# catp-4 (Sodium/potassium-transporting ATPase subunit alpha), Caenorhabditis elegans

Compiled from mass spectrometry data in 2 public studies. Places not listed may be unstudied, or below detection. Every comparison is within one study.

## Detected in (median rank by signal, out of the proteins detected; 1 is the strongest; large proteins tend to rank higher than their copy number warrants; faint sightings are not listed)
- young adult  #3800 of 5400 (1 study)

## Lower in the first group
- insoluble protein aggregates from Caenorhabditis elegans; day 6 vs day 0, wild type: quantified only in wt D0 (n=3)
- 1-day-old adult Caenorhabditis elegans wild-type worms; cisplatin (300 ug/ml, 6 h) vs untreated: 1.4-fold (n=4)